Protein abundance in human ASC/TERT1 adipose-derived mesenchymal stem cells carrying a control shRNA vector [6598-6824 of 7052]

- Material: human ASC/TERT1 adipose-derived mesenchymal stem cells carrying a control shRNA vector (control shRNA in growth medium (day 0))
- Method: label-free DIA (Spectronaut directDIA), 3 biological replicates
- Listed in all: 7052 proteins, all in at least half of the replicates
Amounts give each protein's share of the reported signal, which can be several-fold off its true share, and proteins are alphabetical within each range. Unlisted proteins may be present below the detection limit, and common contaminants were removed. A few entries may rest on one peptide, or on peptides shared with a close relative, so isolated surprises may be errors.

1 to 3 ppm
Target of Nesh-SH3 (ABI3BP); Disintegrin and metalloproteinase domain-containing protein 15 (ADAM15); A disintegrin and metalloproteinase with thrombospondin motifs 1 (ADAMTS1); Agrin (AGRN); Dol-P-Man:Man(7)GlcNAc(2)-PP-Dol alpha-1,6-mannosyltransferase (ALG12); Ankyrin repeat domain-containing protein 27 (ANKRD27); Ankyrin repeat domain-containing protein 35 (ANKRD35); Annexin A3 (ANXA3); Rho GTPase-activating protein 31 (ARHGAP31); AT-rich interactive domain-containing protein 3A (ARID3A); Armadillo repeat-containing protein 3 (ARMC3); Armadillo repeat-containing X-linked protein 2 (ARMCX2); Arf-GAP with SH3 domain, ANK repeat and PH domain-containing protein 3 (ASAP3); Phospholipid-transporting ATPase IC (ATP8B1); Ataxin-1-like (ATXN1L); Ataxin-7-like protein 3 (ATXN7L3); UDP-GlcNAc:betaGal beta-1,3-N-acetylglucosaminyltransferase 9 (B3GNT9); Beta-1,4-glucuronyltransferase 1 (B4GAT1); Bcl-2 homologous antagonist/killer (BAK1); BBSome complex member BBS1 (BBS1); Bcl-2-like protein 12 (BCL2L12); Bridge-like lipid transfer protein family member 3B (BLTP3B); Uncharacterized protein C3orf38 (C3orf38); Calcium-dependent secretion activator 1 (CADPS).
Calpain-15 (CAPN15); Protein CASC3 (CASC3); 3-oxoacyl-[acyl-carrier-protein] reductase (CBR4); Coiled-coil domain-containing protein 28B (CCDC28B); Coiled-coil domain-containing protein 8 (CCDC8); Coiled-coil domain-containing protein 82 (CCDC82); Codanin-1 (CDAN1); Chromodomain Y-like protein (CDYL); Cell cycle exit and neuronal differentiation protein 1 (CEND1); Centrosomal protein of 131 kDa (CEP131); Centrosomal protein of 192 kDa (CEP192); Centrosome-associated protein 350 (CEP350); Centrosomal protein of 68 kDa (CEP68); Protein CLEC16A (CLEC16A); COX assembly mitochondrial protein homolog (CMC1); Cytochrome c oxidase assembly factor 5 (COA5); Collagen alpha-1(VII) chain (COL7A1); Inactive carboxypeptidase-like protein X2 (CPXM2); Cysteine-rich motor neuron 1 protein (CRIM1); Transcriptional repressor CTCF (CTCF); Beta-catenin-interacting protein 1 (CTNNBIP1); Cytohesin-2 (CYTH2); Disabled homolog 2-interacting protein (DAB2IP); Dynein assembly factor with WD repeat domains 1 (DAW1).
DNA fragmentation factor subunit beta (DFFB); Divergent protein kinase domain 1A (DIPK1A); Divergent protein kinase domain 2A (DIPK2A); Disks large-associated protein 5 (DLGAP5); Dedicator of cytokinesis protein 9 (DOCK9); Dolichyldiphosphatase 1 (DOLPP1); 2-(3-amino-3-carboxypropyl)histidine synthase subunit 1 (DPH1); Kinetochore-associated protein DSN1 homolog (DSN1); Probable E3 ubiquitin-protein ligase DTX2 (DTX2); EGF-like repeat and discoidin I-like domain-containing protein 3 (EDIL3); RNA polymerase II elongation factor ELL (ELL); Endosome-associated-trafficking regulator 1 (ENTR1); Ephrin type-B receptor 3 (EPHB3); Splicing factor ESS-2 homolog (ESS2); Ecotropic viral integration site 5 protein homolog (EVI5); Exostosin-like 3 (EXTL3); Fatty acid desaturase 3 (FADS3); Serine protease FAM111A (FAM111A); Protein FAM171A1 (FAM171A1); Protein FAM219A (FAM219A); Protein FAM76A (FAM76A); Phenylalanine--tRNA ligase, mitochondrial (FARS2); F-box/WD repeat-containing protein 9 (FBXW9); FYVE, RhoGEF and PH domain-containing protein 1 (FGD1).
Protein FRA10AC1 (FRA10AC1); 40S small subunit processome assembly factor 1 (FSAF1); Follistatin (FST); GA-binding protein subunit beta-1 (GABPB1); Golgi-associated RAB2 interactor protein 1B (GARIN1B); Growth arrest-specific protein 1 (GAS1); Beta-1,3-galactosyl-O-glycosyl-glycoprotein beta-1,6-N-acetylglucosaminyltransferase (GCNT1); FAD-linked sulfhydryl oxidase ALR (GFER); Transcriptional activator GLI3 (GLI3); Golgin subfamily A member 6B (GOLGA6B); Glycerol-3-phosphate acyltransferase 1, mitochondrial (GPAM); GRAM domain-containing protein 2B (GRAMD2B); 5-taurinomethyluridine-[tRNA] synthase subunit GTPB3, mitochondrial (GTPBP3); Histone H2A type 2-B (H2AC21); Histone deacetylase 4 (HDAC4); Protein HEG homolog 1 (HEG1); Transcription factor HIVEP3 (HIVEP3); Helicase-like transcription factor (HLTF); SWI/SNF-related matrix-associated actin-dependent regulator of chromatin subfamily E member 1-related (HMG20B); Immunoglobulin-like and fibronectin type III domain-containing protein 1 (IGFN1); Interleukin-1 receptor type 1 (IL1R1); Inhibitor of growth protein 5 (ING5); Inositol hexakisphosphate kinase 1 (IP6K1); Integrin alpha-6 (ITGA6).
Inositol 1,4,5-trisphosphate-gated calcium channel ITPR1 (ITPR1); Jun dimerization protein 2 (JDP2); Bifunctional peptidase and (3S)-lysyl hydroxylase JMJD7 (JMJD7); Kinesin-like protein KIF15 (KIF15); Kinesin-like protein KIF16B (KIF16B); Kinesin-like protein KIF23 (KIF23); KxDL motif-containing protein 1 (KXD1); Lethal(3)malignant brain tumor-like protein 3 (L3MBTL3); Leucine-rich repeats and immunoglobulin-like domains protein 3 (LRIG3); Transcription factor MafF (MAFF); Alpha-mannosidase 2x (MAN2A2); Microtubule-associated protein 9 (MAP9); Myc-associated zinc finger protein (MAZ); Methyl-CpG-binding domain protein 3 (MBD3); MAP3K12-binding inhibitory protein 1 (MBIP); DNA helicase MCM8 (MCM8); Midasin (MDN1); Mediator of RNA polymerase II transcription subunit 27 (MED27); Melanotransferrin (MELTF); Ribosome assembly protein METTL17, mitochondrial (METTL17); rRNA N(6)-adenosine-methyltransferase METTL5 (METTL5); Ubiquitin carboxyl-terminal hydrolase MINDY-2 (MINDY2); Melanophilin (MLPH); ATPase MORC2 (MORC2).
Mitochondrial pyruvate carrier 2 (MPC2); Metallothionein-1H (MT1H); Microtubule cross-linking factor 2 (MTCL2); Methionyl-tRNA formyltransferase, mitochondrial (MTFMT); Mitochondrial ubiquitin ligase activator of NFKB 1 (MUL1); Unconventional myosin-IXa (MYO9A); Endonuclease 8-like 2 (NEIL2); Nuclear factor of activated T-cells, cytoplasmic 3 (NFATC3); NACHT, LRR and PYD domains-containing protein 10 (NLRP10); Nephrocystin-3 (NPHP3); Atrial natriuretic peptide receptor 3 (NPR3); Protein N-terminal glutamine amidohydrolase (NTAQ1); Nucleoside diphosphate-linked moiety X motif 6 (NUDT6); Origin recognition complex subunit 3 (ORC3); Oncostatin-M-specific receptor subunit beta (OSMR); PAN2-PAN3 deadenylation complex catalytic subunit PAN2 (PAN2); Presenilin-associated rhomboid-like protein, mitochondrial (PARL); PDZ domain-containing protein 8 (PDZD8); Peroxisome assembly protein 12 (PEX12); Peroxisomal biogenesis factor 3 (PEX3); Sesquipedalian-1 (PHETA1); Membrane-associated phosphatidylinositol transfer protein 2 (PITPNM2); Cytosolic phospholipase A2 (PLA2G4A); Cytosolic phospholipase A2 beta (PLA2G4B).
Pleckstrin homology domain-containing family M member 1 (PLEKHM1); DNA polymerase alpha subunit B (POLA2); Proline-rich protein PRCC (PRCC); Protein kinase C epsilon type (PRKCE); Serine/threonine-protein kinase D1 (PRKD1); Protein-tyrosine kinase 2-beta (PTK2B); Peptidyl-tRNA hydrolase (PTRH1); 6-pyruvoyl tetrahydrobiopterin synthase (PTS); Pyridine nucleotide-disulfide oxidoreductase domain-containing protein 2 (PYROXD2); Ras-related protein Rab-3A (RAB3A); Guanine nucleotide exchange factor for Rab-3A (RAB3IL1); Ras-related protein Rab-6C (RAB6C); RING finger and CHY zinc finger domain-containing protein 1 (RCHY1); Proto-oncogene tyrosine-protein kinase receptor Ret (RET); Raftlin-2 (RFTN2); Telomere-associated protein RIF1 (RIF1); Ribosomal oxygenase 2 (RIOX2); RING finger protein 150 (RNF150); E3 ubiquitin-protein ligase RNF167 (RNF167); Tyrosine-protein kinase transmembrane receptor ROR2 (ROR2); Ribosomal protein S6 kinase alpha-4 (RPS6KA4); S-adenosylmethionine sensor upstream of mTORC1 (SAMTOR); Sterol regulatory element-binding protein cleavage-activating protein (SCAP); NAD-dependent protein deacylase sirtuin-6 (SIRT6).
Zinc transporter ZIP6 (SLC39A6); E3 ubiquitin-protein ligase SMURF2 (SMURF2); Synaptosomal-associated protein 47 (SNAP47); Sorting nexin-13 (SNX13); Spatacsin (SPG11); Sphingosine kinase 1 (SPHK1); Sphingosine kinase 2 (SPHK2); Spindle and centriole-associated protein 1 (SPICE1); STEAP1 protein (STEAP1); Sulfite oxidase, mitochondrial (SUOX); E3 ubiquitin-protein ligase synoviolin (SYVN1); Transcriptional adapter 3 (TADA3); Transcription initiation factor TFIID subunit 1 (TAF1); TAF5-like RNA polymerase II p300/CBP-associated factor-associated factor 65 kDa subunit 5L (TAF5L); Deoxyribonuclease TATDN3 (TATDN3); F-box-like/WD repeat-containing protein TBL1X (TBL1X); T-box transcription factor TBX15 (TBX15); Tyrosine-protein kinase Tec (TEC); Telomere length regulation protein TEL2 homolog (TELO2); Teneurin-1 (TENM1); Terminal nucleotidyltransferase 4B (TENT4B); Tissue factor pathway inhibitor (TFPI); Mitochondrial import inner membrane translocase subunit Tim17-A (TIMM17A); Toll-like receptor 1 (TLR1).
Toll-like receptor 3 (TLR3); Transmembrane and coiled-coil domain-containing protein 4 (TMCO4); Transmembrane protein 47 (TMEM47); Transmembrane protein 51 (TMEM51); Transmembrane protein 59 (TMEM59); Transmembrane protein with metallophosphoesterase domain (TMPPE); tRNA:m(4)X modification enzyme TRM13 homolog (TRMT13); Short transient receptor potential channel 4-associated protein (TRPC4AP); Transcription termination factor 2 (TTF2); TELO2-interacting protein 2 (TTI2); Terminal uridylyltransferase 4 (TUT4); Tyrosine-protein kinase TXK (TXK); UL16-binding protein 1 (ULBP1); Protein unc-13 homolog B (UNC13B); Netrin receptor UNC5B (UNC5B); Regulator of nonsense transcripts 3B (UPF3B); Cytochrome b-c1 complex subunit 10 (UQCR11); Ubiquitin carboxyl-terminal hydrolase 3 (USP3); Vitrin (VIT); Intermembrane lipid transfer protein VPS13A (VPS13A); Vacuolar protein sorting-associated protein 72 homolog (VPS72); V-type immunoglobulin domain-containing suppressor of T-cell activation (VSIR); WW domain binding protein 1-like (WBP1L); WD repeat-containing protein 35 (WDR35).
GATOR2 complex protein WDR59 (WDR59); Zinc finger and BTB domain-containing protein 14 (ZBTB14); Zinc finger and BTB domain-containing protein 21 (ZBTB21); Palmitoyltransferase ZDHHC4 (ZDHHC4); Zinc finger C3H1 domain-containing protein (ZFC3H1); Zinc finger RNA-binding protein 2 (ZFR2); Zinc finger protein 22 (ZNF22); Zinc finger protein 227 (ZNF227); Zinc finger protein 316 (ZNF316); Zinc finger protein 595 (ZNF595); Zinc finger protein 827 (ZNF827).